# Arabidopsis thaliana TPS10 Probable alpha,alpha-trehalose-phosphate synthase [UDP-forming] 10

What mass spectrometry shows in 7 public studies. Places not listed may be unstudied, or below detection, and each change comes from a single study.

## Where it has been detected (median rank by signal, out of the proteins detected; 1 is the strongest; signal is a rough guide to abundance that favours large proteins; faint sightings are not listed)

root; #3100 of 6400 (2 studies, 2200 to 4000)
seedling; #4000 of 6400 (2 studies, 3500 to 4400)
seed; #5200 of 7800 (1 study)

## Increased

Arabidopsis thaliana Col-0 plants; carbon starvation vs control with carbon: 1.9x (n=4)
Arabidopsis thaliana plants; carbon starvation vs control with carbon, in atg5 knockout: 2.1x (n=4)
Arabidopsis thaliana plants; carbon starvation vs control with carbon, in atg7 knockout: 2.4x (n=4)
Arabidopsis thaliana plants; carbon starvation vs control with carbon, in atg8 nine-gene mutant: 3.9x (n=4)

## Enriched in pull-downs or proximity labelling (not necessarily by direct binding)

click-enriched newly synthesized proteins from Arabidopsis thaliana seedlings; AHA-labelled click enrichment vs no-AHA control: 6.1x (n=4)